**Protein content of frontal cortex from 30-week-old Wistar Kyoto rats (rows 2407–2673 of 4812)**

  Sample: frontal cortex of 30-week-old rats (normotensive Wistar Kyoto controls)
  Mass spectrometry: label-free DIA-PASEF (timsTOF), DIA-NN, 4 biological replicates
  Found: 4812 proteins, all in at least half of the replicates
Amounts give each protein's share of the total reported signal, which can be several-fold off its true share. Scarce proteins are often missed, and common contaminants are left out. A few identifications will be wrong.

  Acbd3, Golgi resident protein GCP60 [Q7TNY6]	62 ppm
  Mtarc2, Mitochondrial amidoxime reducing component 2 [O88994]	62 ppm
  Kif3b, Kinesin-like protein [D3ZI07]	62 ppm
  Tars2, Threonine--tRNA ligase, mitochondrial [Q68FW7]	62 ppm
  Tecpr1, Tectonin beta-propeller repeat-containing protein 1 [Q3ZBA0]	62 ppm
  Inpp5a, Inositol polyphosphate-5-phosphatase A [D3ZZX1]	62 ppm
  Tatdn1, Isoform of A0A8I6AHP3, TatD DNase domain containing 1 [A0A8I5Y226]	62 ppm
  Rasal2, Isoform of A0A8I6AI87, RAS protein activator like 2 [A0A8I5ZWM6]	62 ppm
  Arfip2, Arfaptin-2 [Q6AY65]	62 ppm
  Lmnb2, Lamin B2 [D3ZLC1]	62 ppm
  Bag6, Large proline-rich protein BAG6 [Q6MG49]	62 ppm
  Rps24, Small ribosomal subunit protein eS24 [P62850]	62 ppm
  Ube2q1, Ubiquitin conjugating enzyme E2 Q1 [B2GV55]	62 ppm
  Mcrip1, Mapk-regulated corepressor-interacting protein 1 [B0BN72]	62 ppm
  Eny2, Isoform of A0A8I5ZVD6, Transcription and mRNA export factor ENY2 [A0A8I5ZLL7]	62 ppm
  Tpd52l1, TPD52 like 1 [F7FE56]	62 ppm
  Nudt2, Bis(5'-nucleosyl)-tetraphosphatase [asymmetrical] [Q6PEC0]	62 ppm
  Cspg4, Chondroitin sulfate proteoglycan 4 [Q00657]	62 ppm
  Shisa4, Proline rich membrane protein [A0MV40]	62 ppm
  Gnai3, Guanine nucleotide-binding protein G(i) subunit alpha-3 [P08753]	62 ppm
  Arfip1, Arfaptin-1 [Q9JHU5]	61 ppm
  Mettl13, EEF1A lysine and N-terminal methyltransferase [A0A8I5ZV13]	61 ppm
  Itch, E3 ubiquitin-protein ligase [A0A0G2K9T1]	61 ppm
  Stt3a, Isoform of Q91ZN7, dolichyl-diphosphooligosaccharide--protein glycotransferase [A0A8J8YL51]	61 ppm
  Dst, Dystonin [A0A8I5ZQD4]	61 ppm
  Wdr26, WD repeat-containing protein 26 [F1LTR1]	61 ppm
  Rpl23, Large ribosomal subunit protein uL14 [P62832]	61 ppm
  Gapvd1, GTPase activating protein and VPS9 domains 1 [A0A8I5Y674]	61 ppm
  Trim32, RING-type E3 ubiquitin transferase [Q66H79]	61 ppm
  Elp3, Elongator complex protein 3 [D4ACM1]	61 ppm
  Rpn2, Dolichyl-diphosphooligosaccharide--protein glycosyltransferase subunit 2 [P25235]	61 ppm
  Sec24c, Isoform of B5DEG8, SEC24 homolog C, COPII coat complex component [A0A0G2JZF0]	61 ppm
  Aifm1, Apoptosis-inducing factor 1, mitochondrial [Q9JM53]	61 ppm
  Fbxo6, F-box only protein 6 [Q923V4]	61 ppm
  Coa3, Cytochrome c oxidase assembly factor 3 [D3Z9I1]	61 ppm
  Psmd5, 26S proteasome non-ATPase regulatory subunit 5 [G3V8G2]	61 ppm
  Bckdk, Branched-chain alpha-ketoacid dehydrogenase kinase [Q00972]	61 ppm
  Clpb, Mitochondrial disaggregase [Q9WTT2]	61 ppm
  Cr1l, Complement component receptor 1-like protein [Q63135]	61 ppm
  Trappc6b, Trafficking protein particle complex subunit 6B [D3ZES2]	61 ppm
  Ctnna1, Catenin alpha 1 [Q5U302]	61 ppm
  Shank1, SH3 and multiple ankyrin repeat domains protein 1 [Q9WV48]	61 ppm
  Foxp2, Forkhead box protein P2 [P0CF24]	61 ppm
  Erh, Isoform of B2RYQ5, Enhancer of rudimentary homolog [A0A8I6GLN9]	61 ppm
  Ide, Insulin-degrading enzyme [P35559]	61 ppm
  Nr2c2ap, Isoform of A6KA88, Nuclear receptor 2C2-associated protein [A0A8I6AI65]	61 ppm
  Ddx19a, Isoform of A0A8I6GAE6, RNA helicase [A0A8J8Y6U2]	61 ppm
  Ccsap, Centriole, cilia and spindle-associated protein [D3ZZM9]	61 ppm
  Fxr2, FMR1 autosomal homolog 2 [A0A8J8YNR6]	60 ppm
  Chchd3, Coiled-coil-helix-coiled-coil-helix domain containing 3 [A0A8I6AD55]	60 ppm
  Ptgds, Prostaglandin-H2 D-isomerase [P22057]	60 ppm
  Hspa12b, Isoform of D3ZVM5, Heat shock protein family A (Hsp70) member 12B [A0A8I5Y935]	60 ppm
  Hpx, Hemopexin [P20059]	60 ppm
  Pfdn6, Prefoldin subunit 6 [Q6MGC4]	60 ppm
  Dkk3, Dickkopf WNT signaling pathway inhibitor 3 [B1H219]	60 ppm
  Vcam1, Vascular cell adhesion protein 1 [P29534]	60 ppm
  Poldip2, Isoform of E9PT51, DNA polymerase delta interacting protein 2 [A0A8I6A984]	60 ppm
  Hddc3, HD domain containing 3 [D4A500]	60 ppm
  Rdx, Isoform of Q5PQK5, Radixin [A0A0G2K095]	60 ppm
  F8a1, 40-kDa huntingtin-associated protein [M0RDU0]	60 ppm
  Hdac1, Histone deacetylase 1 [Q4QQW4]	60 ppm
  Ptbp2, Polypyrimidine tract-binding protein 2 [Q66H20]	60 ppm
  Serpina3l, Serine protease inhibitor A3L [P05544]	60 ppm
  Tmem132b, Transmembrane protein 132B [A0A0G2K3D9]	60 ppm
  Daglb, Diacylglycerol lipase-beta [P0C1S9]	60 ppm
  Sart3, Spliceosome associated factor 3, U4/U6 recycling protein [D3ZAS8]	60 ppm
  Sorl1, Sortilin-related receptor [P0DSP1]	60 ppm
  H2az1, Histone H2A.Z [P0C0S7]	60 ppm
  Gabrb3, Gamma-aminobutyric acid receptor subunit beta-3 [P63079]	60 ppm
  Tm9sf2, Transmembrane 9 superfamily member 2 [Q66HG5]	60 ppm
  Cdk18, Cyclin-dependent kinase 18 [O35832]	60 ppm
  Mettl5, Isoform of A0A8I6AKX6, Methyltransferase like 5 [A6HM25]	60 ppm
  Aga, N(4)-(Beta-N-acetylglucosaminyl)-L-asparaginase [P30919]	60 ppm
  Mfn2, Mitofusin-2 [Q8R500]	59 ppm
  Bcas3, Isoform of A0A8I6GK77, BCAS3, microtubule associated cell migration factor [A0A8I6A420]	59 ppm
  Prmt8, Protein arginine methyltransferase 8 [F1LWG2]	59 ppm
  Abcf1, ATP-binding cassette sub-family F member 1 [Q6MG08]	59 ppm
  Npepl1, Aminopeptidase-like 1 [D4A3E2]	59 ppm
  Pcyt2, Ethanolamine-phosphate cytidylyltransferase [O88637]	59 ppm
  Ogfr, Opioid growth factor receptor [Q9QXY4]	59 ppm
  Apoa1, Apolipoprotein A-I [P04639]	59 ppm
  Dnajb11, DnaJ homolog subfamily B member 11 [Q6TUG0]	59 ppm
  Sez6l, Isoform of D4AD89, Seizure related 6 homolog like [A0A8I5ZKI8]	59 ppm
  Abraxas2, Abraxas 2, BRISC complex subunit [D4A415]	59 ppm
  Cygb, Cytoglobin [Q921A4]	59 ppm
  Bcap29, Isoform of F7F288, B-cell receptor-associated protein [A0A8I6GLJ4]	59 ppm
  Naca, Isoform of M0R9L0, Nascent polypeptide associated complex subunit alpha [A0A0G2KAT8]	59 ppm
  Sec61b, Protein transport protein Sec61 subunit beta [B2RZD1]	59 ppm
  Akap7, A-kinase anchor protein 7 isoforms delta and gamma [Q6JP77]	59 ppm
  Trio, Triple functional domain protein [F1M0Z1]	59 ppm
  Acap2, Arf-GAP with coiled-coil, ANK repeat and PH domain-containing protein 2 [Q5FVC7]	59 ppm
  Dek, Protein DEK [Q6AXS3]	59 ppm
  Cers1, Ceramide synthase 1 [F7F646]	59 ppm
  Arhgap23, Isoform of F1M2D4, Rho GTPase activating protein 23 [A0A8I6AMV0]	59 ppm
  Gfus, GDP-L-fucose synthase [G3V762]	59 ppm
  Rab23, RAB23, member RAS oncogene family [D3ZRM5]	59 ppm
  Rpl22l1, Isoform of A6IHJ4, Ribosomal protein L22 like 1 [A6IHJ4]	59 ppm
  Slc39a10, Solute carrier family 39 member 10 [A0A1W2Q626]	59 ppm
  Fundc2, Isoform of D3ZAQ0, FUN14 domain containing 2 [A0A8I6AFI8]	59 ppm
  Snx32, Isoform of F1LU14, Sorting nexin [A0A8I6ARA2]	58 ppm
  Elavl4, ELAV-like protein 4 [O09032]	58 ppm
  Trappc11, Trafficking protein particle complex subunit 11 [D3ZHI8]	58 ppm
  Eif2ak4, eIF-2-alpha kinase GCN2 [D4A7V9]	58 ppm
  Mapk8, Mitogen-activated protein kinase 8 [P49185]	58 ppm
  Ptpmt1, Phosphatidylglycerophosphatase and protein-tyrosine phosphatase 1 [P0C089]	58 ppm
  Arih1, Isoform of D3ZXL1, RBR-type E3 ubiquitin transferase [A0A8I5ZSJ6]	58 ppm
  Nos1, Nitric oxide synthase 1 [P29476]	58 ppm
  Kbtbd11, Kelch repeat and BTB domain containing 11 [D4A5J1]	58 ppm
  Cbx3, Chromobox 3 [Q5RJK5]	58 ppm
  Npm1, Nucleophosmin [P13084]	58 ppm
  Cacnb4, Voltage-dependent L-type calcium channel subunit beta-4 [D4A055]	58 ppm
  Mrpl37, Large ribosomal subunit protein mL37 [Q6AXT0]	58 ppm
  Eif3f, Eukaryotic translation initiation factor 3 subunit F [D4AC36]	58 ppm
  Vma21, Uncharacterized protein [D3ZM03]	58 ppm
  Spg7, Mitochondrial inner membrane m-AAA protease component paraplegin [Q7TT47]	58 ppm
  Pisd, Phosphatidylserine decarboxylase proenzyme, mitochondrial [D3ZAW2]	58 ppm
  Hecw2, HECT-type E3 ubiquitin transferase [D4ADD3]	58 ppm
  Trim9, E3 ubiquitin-protein ligase TRIM9 [Q91ZY8]	58 ppm
  Clcn3, H(+)/Cl(-) exchange transporter 3 [P51792]	58 ppm
  Shd, Isoform of M0R864, Src homology 2 domain-containing transforming protein D [M0R864]	58 ppm
  Apool, MICOS complex subunit [A0A8J8YNE4]	58 ppm
  Ndel1, Nuclear distribution protein nudE-like 1 [Q78PB6]	58 ppm
  Dock3, Dedicator of cyto-kinesis 3 [A0A8I6GLI7]	58 ppm
  Man1a2, Isoform of D3ZR49, alpha-1,2-Mannosidase [A0A8I6ANZ7]	58 ppm, found in 3 of 4
  Mtmr2, Phosphatidylinositol-3,5-bisphosphate 3-phosphatase [A0A8I5ZTB8]	57 ppm
  Fcho2, F-BAR domain only protein 2 [D3ZYR1]	57 ppm
  Cyld, Ubiquitin carboxyl-terminal hydrolase CYLD [Q66H62]	57 ppm
  Wdfy1, WD repeat and FYVE domain containing 1 [A0A0G2K3L8]	57 ppm
  Vps50, Syndetin [F1LSG8]	57 ppm
  RGD1306271, Similar to KIAA1549 protein [D3Z9D0]	57 ppm
  Ahsg, Alpha-2-HS-glycoprotein [P24090]	57 ppm
  Myo18a, Unconventional myosin-XVIIIa [D3ZFD0]	57 ppm
  Tmem35a, Novel acetylcholine receptor chaperone [Q6JAM9]	57 ppm
  Gucy1a1, Guanylate cyclase soluble subunit alpha-1 [P19686]	57 ppm
  Fdxr, NADPH:adrenodoxin oxidoreductase, mitochondrial [P56522]	57 ppm
  Nmt1, Glycylpeptide N-tetradecanoyltransferase 1 [Q8K1Q0]	57 ppm
  Dock4, Dedicator of cytokinesis 4 [A0A8I5ZNR8]	57 ppm
  Hsd17b8, (3R)-3-hydroxyacyl-CoA dehydrogenase [Q6MGB5]	57 ppm
  Hcn2, Potassium/sodium hyperpolarization-activated cyclic nucleotide-gated channel 2 [Q9JKA9]	57 ppm
  Pdlim1, PDZ and LIM domain protein 1 [P52944]	57 ppm
  AC139642.2, Translation machinery associated 7 homolog [F1M6L8]	57 ppm
  Memo1, Protein MEMO1 [Q4QQR9]	57 ppm
  Cul4a, Cullin 4A [F7FNG5]	57 ppm
  P4htm, Prolyl 4-hydroxylase, transmembrane [D3ZJG3]	57 ppm, found in 3 of 4
  Ampd3, AMP deaminase 3 [O09178]	57 ppm
  Fam114a2, Family with sequence similarity 114, member A2 [A0A8I6APK7]	57 ppm
  Rpl27a, Large ribosomal subunit protein uL15 [P18445]	57 ppm
  Pdia4, Protein disulfide-isomerase A4 [P38659]	57 ppm
  Araf, Serine/threonine-protein kinase A-Raf [P14056]	57 ppm
  Foxred1, FAD-dependent oxidoreductase domain containing 1 [D3ZEH2]	57 ppm
  Copb1, Coatomer subunit beta [P23514]	57 ppm
  Gabra2, Gamma-aminobutyric acid receptor subunit alpha-2 [P23576]	57 ppm
  Slc12a2, Isoform of E9PTX9, Solute carrier family 12 member 2 [A0A8I5ZP25]	57 ppm
  Gabrg2, Gamma-aminobutyric acid receptor subunit gamma-2 [P18508]	57 ppm
  Scrn3, Secernin 3 [A0A0G2K189]	57 ppm
  Nap1l1, Nucleosome assembly protein 1-like 1 [Q9Z2G8]	57 ppm
  Pmpcb, Mitochondrial-processing peptidase subunit beta [Q03346]	57 ppm
  Galk1, Galactokinase 1 [A0A8I6ARU6]	57 ppm
  Vps18, Vacuolar protein sorting-associated protein 18 homolog [B5DFJ4]	57 ppm
  Ecsit, Evolutionarily conserved signaling intermediate in Toll pathway, mitochondrial [Q5XIC2]	56 ppm
  Tesc, Isoform of D3ZTN1, Tescalcin [A0A8I6A929]	56 ppm
  Cyfip1, Isoform of D4A8H8, Cytoplasmic FMR1-interacting protein [A0A0G2K472]	56 ppm
  Yars2, Tyrosine--tRNA ligase, mitochondrial [Q5I0L3]	56 ppm
  Braf, Isoform of A0A8I6ATH0, non-specific serine/threonine protein kinase [A0A8I6ADL5]	56 ppm
  Rbmx, RNA-binding motif protein, X chromosome [Q4V898]	56 ppm
  Hid1, HID1 domain containing [D4A0C3]	56 ppm
  Pacsin3, Isoform of G3V9N7, Protein kinase C and casein kinase substrate in neurons 3 [A0A0G2JXX4]	56 ppm
  Thrap3, Thyroid hormone receptor-associated protein 3 [Q5M7V8]	56 ppm
  Tab1, TGF-beta activated kinase 1/MAP3K7 binding protein 1 [A0A0U1RRU5]	56 ppm
  Eml1, Echinoderm microtubule-associated protein-like 1 [Q4V8C3]	56 ppm
  Brsk1, Serine/threonine-protein kinase BRSK1 [B2DD29]	56 ppm
  Olfm1, Noelin [Q62609]	56 ppm
  Lypla1, Acyl-protein thioesterase 1 [P70470]	56 ppm
  Aldh1a2, Retinal dehydrogenase 2 [Q63639]	56 ppm
  Acaa1a, 3-ketoacyl-CoA thiolase A, peroxisomal [P21775]	56 ppm
  Arhgef1, Rho guanine nucleotide exchange factor 1 [Q9Z1I6]	56 ppm
  Cald1, Non-muscle caldesmon [Q62736]	56 ppm
  Ttr, Transthyretin [P02767]	56 ppm
  Coq8a, Atypical kinase COQ8A, mitochondrial [Q5BJQ0]	56 ppm
  Cast, Calpastatin [P27321]	56 ppm
  Maea, E3 ubiquitin-protein transferase MAEA [Q5RKJ1]	56 ppm
  Dhrs7, Isoform of A0A8I5ZN24, Dehydrogenase/reductase 7 [D4A0T8]	56 ppm
  Stx7, Syntaxin-7 [O70257]	56 ppm
  Bzw1, eIF5-mimic protein 2 [Q6P7P5]	56 ppm
  Ccdc92, Coiled-coil domain containing 92 [D3ZBX9]	56 ppm
  C1h15orf40, Isoform of Q505I4, Similar to RIKEN cDNA 3110040N11 [A0A8I6AFW3]	55 ppm
  Pank4, 4'-phosphopantetheine phosphatase [Q923S8]	55 ppm
  Tsc1, Hamartin [Q9Z136]	55 ppm
  Snrpb2, Isoform of B5DEQ4, Small nuclear ribonucleoprotein polypeptide B2 [A0A8I6GAM2]	55 ppm
  Cacna1c, Voltage-dependent L-type calcium channel subunit alpha-1C [P22002]	55 ppm
  Kpna3, Importin subunit alpha [A0A8I5ZWC6]	55 ppm
  Coq5, 2-methoxy-6-polyprenyl-1,4-benzoquinol methylase, mitochondrial [Q4G064]	55 ppm
  Uck1, Uridine-cytidine kinase [B5DF24]	55 ppm
  Fxyd6, FXYD domain-containing ion transport regulator 6 [Q91XV6]	55 ppm
  Mertk, Tyrosine-protein kinase Mer [P57097]	55 ppm
  Tspan2, Tetraspanin-2 [Q9JJW1]	55 ppm
  Acss2, propionate--CoA ligase [A0A8I6GJ11]	55 ppm
  Gca, Isoform of D3ZYI0, Grancalcin [A0A8I5ZL87]	55 ppm
  Lrrc8a, Volume-regulated anion channel subunit LRRC8A [Q4V8I7]	55 ppm
  Acp2, Lysosomal acid phosphatase [P20611]	55 ppm
  Get4, Isoform of F1LXF5, Guided entry of tail-anchored proteins factor 4 [A0A8I6A965]	55 ppm
  Ift22, Intraflagellar transport protein 22 homolog [Q5FVJ7]	55 ppm
  Washc5, Isoform of A0A8I6AFP0, WASH complex subunit 5 [F1M1B3]	55 ppm
  Chkb, Choline/ethanolamine kinase [O54783]	55 ppm
  Tusc2, Tumor suppressor 2, mitochondrial calcium regulator [D3Z8Q5]	55 ppm
  Hebp2, Heme binding protein 2 [D3ZHC4]	55 ppm
  Wdr44, WD repeat-containing protein 44 [Q9R037]	55 ppm
  Ckap4, Cytoskeleton-associated protein 4 [D3ZH41]	55 ppm
  Atp9a, Phospholipid-transporting ATPase [A0A8I6GI47]	54 ppm
  Upf1, UPF1, RNA helicase and ATPase [A0A0U1RS25]	54 ppm
  Map7d1, MAP7 domain-containing protein 1 [A0A8I5ZM56]	54 ppm
  Rasgrf2, Ras-specific guanine nucleotide-releasing factor 2 [Q99JE4]	54 ppm
  Pnkd, Isoform of F1M1E4, PNKD metallo-beta-lactamase domain containing [D3ZXB0]	54 ppm
  Ddx6, DEAD-box helicase 6 [D3ZD73]	54 ppm
  Ppp2r2d, Serine/threonine-protein phosphatase 2A 55 kDa regulatory subunit B delta isoform [P56932]	54 ppm
  Sdk2, Sidekick cell adhesion molecule 2 [A0A0G2K999]	54 ppm
  Commd1, Isoform of A0A8I6A5I4, COMM domain-containing protein 1 [F7DLW7]	54 ppm
  Wdr54, WD repeat domain 54 [D3ZX63]	54 ppm
  Sec11c, Signal peptidase complex catalytic subunit SEC11C [Q9WTR7]	54 ppm
  Kcnab1, Voltage-gated potassium channel subunit beta-1 [P63144]	54 ppm
  Cacna1b, Voltage-dependent N-type calcium channel subunit alpha-1B [Q02294]	54 ppm
  Faf2, FAS-associated factor 2 [Q5BK32]	54 ppm
  Aifm3, Isoform of D3ZF03, Apoptosis inducing factor, mitochondria associated 3 [A0A8I6A793]	54 ppm
  Rraga, Ras-related GTP-binding protein A [Q63486]	54 ppm
  Manf, Mesencephalic astrocyte-derived neurotrophic factor [P0C5H9]	54 ppm
  Sra1, Steroid receptor RNA activator 1 [Q6QGW5]	54 ppm
  Chd4, Isoform of E9PU01, DNA helicase [A0A8I6ACF8]	54 ppm
  Glb1, Isoform of D3ZUM4, Beta-galactosidase [A0A8I6G4Z3]	54 ppm
  Babam1, BRISC and BRCA1-A complex member 1 [Q5XIJ6]	54 ppm
  Rtn4ip1, Reticulon 4 interacting protein 1 [A6K6W3]	54 ppm
  Kifbp, KIF-binding protein [Q4G074]	53 ppm
  Ndufv3, Isoform of Q6PCU8, NADH dehydrogenase [ubiquinone] flavoprotein 3, mitochondrial [A0A8I6AEG4]	53 ppm
  Lsm12, LSM12 homolog [A0A8I6GM11]	53 ppm
  Arhgap21, Isoform of A0A8I6GDA1, Rho GTPase activating protein 21 [A0A8I5ZNY8]	53 ppm
  Mrpl45, Isoform of D4A104, Mitochondrial ribosomal protein L45 [A0A8I5ZTB9]	53 ppm
  Stk39, STE20/SPS1-related proline-alanine-rich protein kinase [O88506]	53 ppm
  Ttc1, Tetratricopeptide repeat domain 1 [Q66H09]	53 ppm
  Ppp1r3g, Protein phosphatase 1, regulatory subunit 3G [M0R4A0]	53 ppm
  Gk, Glycerol kinase [Q63060]	53 ppm
  Mgst3, Isoform of D4ADS4, Microsomal glutathione S-transferase 3 [D4ADS4]	53 ppm
  Abcc1, Multidrug resistance-associated protein 1 [Q8CG09]	53 ppm
  Tbc1d22a, TBC1 domain family, member 22a [A0A8I5ZPV1]	53 ppm
  Pcdh10, Isoform of D3ZRX7, Protocadherin 10 [A0A8I5YC59]	53 ppm
  Arrb1, Beta-arrestin-1 [P29066]	53 ppm
  Hycc2, Isoform of A0A8I6A5B0, Family with sequence similarity 126, member B [A0A8I5ZT89]	53 ppm
  Ago1, Isoform of A0A8I5ZP12, Argonaute RISC component 1 [A0A8I5Y871]	53 ppm
  Strip1, Isoform of G3V8E2, Striatin interacting protein 1 [G3V8E2]	53 ppm
  Vps53, Isoform of D3ZPE5, Vacuolar protein sorting-associated protein 53 homolog [A0A8I5ZUQ6]	53 ppm
  Aarsd1, Alanyl-tRNA editing protein Aarsd1 [Q5XI97]	53 ppm
  Camsap1, Calmodulin-regulated spectrin-associated protein 1 [D3Z8E6]	53 ppm
  Hook3, Isoform of A0A8I5ZWS4, Hook microtubule-tethering protein 3 [A0A8I6A0R7]	53 ppm
  Fam98b, Protein FAM98B [A0A8I5ZPB4]	53 ppm
  Qars1, Glutamine--tRNA ligase [Q66H61]	53 ppm
  Sorbs2, Sorbin and SH3 domain-containing protein 2 [O35413]	53 ppm
  Pcna, Proliferating cell nuclear antigen [P04961]	53 ppm
  Rab10, Ras-related protein Rab-10 [P35281]	53 ppm
  Ahcyl2, Adenosylhomocysteinase-like 2 [D3ZWL6]	53 ppm
  Gap43, Neuromodulin [P07936]	53 ppm
  Inpp1, Inositol polyphosphate-1-phosphatase [A0A8I6GJG8]	53 ppm
  Dgkd, Diacylglycerol kinase [F1M5T2]	53 ppm
  Nck1, Cytoplasmic protein [B2RZ33]	53 ppm
  Hectd3, HECT domain E3 ubiquitin protein ligase 3 [F1LVZ9]	53 ppm
  Stt3b, Isoform of B2RYD7, dolichyl-diphosphooligosaccharide--protein glycotransferase [A0A8I5ZNT8]	53 ppm
  Ubap2l, Isoform of A0A8I6ACU2, Ubiquitin associated protein 2-like [A0A8I5ZUK2]	53 ppm
  Exog, Exo/endonuclease G [D3ZTW9]	53 ppm
  Ilkap, Integrin-linked kinase-associated serine/threonine phosphatase 2C [Q9Z1Z6]	52 ppm
  Ndufaf7, Protein arginine methyltransferase NDUFAF7, mitochondrial [Q5XI79]	52 ppm